## ZNF829 (Zinc finger protein 829) in Homo sapiens

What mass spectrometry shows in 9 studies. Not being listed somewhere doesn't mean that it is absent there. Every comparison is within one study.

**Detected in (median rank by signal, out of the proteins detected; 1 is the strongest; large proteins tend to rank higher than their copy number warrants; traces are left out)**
Flp-In T-REx 293 cells  no. 4400 of 8300 (1 study)
HEK293 cells  no. 6500 of 9800 (2 studies, 5700 to 7300)

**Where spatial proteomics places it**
nucleus  NCI-H2009 cells, NCI-H727 cells, Flp-In 293 cells

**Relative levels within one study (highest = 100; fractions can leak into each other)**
KOPN-8 cells 100, MOLT-14 cells 99, MOLT-13 cells 99, 697 cells 98, down to Jurkat cells 18

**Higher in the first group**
hypoxia (1% O2, 1 week) vs normoxia (21% O2) [human HEK293 wild-type cells]: 2.3x (n=3)
day 1 vs day 0 of neuronal differentiation [H9 human embryonic stem cells differentiating into induced neurons by NGN2 induction]: 1.7x (n=2)

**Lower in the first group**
day 4 vs day 0 of neuronal differentiation [H9 human embryonic stem cells differentiating into induced neurons by NGN2 induction]: 1.8x (n=2)
day 3 of neuronal differentiation vs undifferentiated iPSCs [human KOLF2.1J iPSCs differentiated into neurons in culture]: quantified only in day 0 (n=5)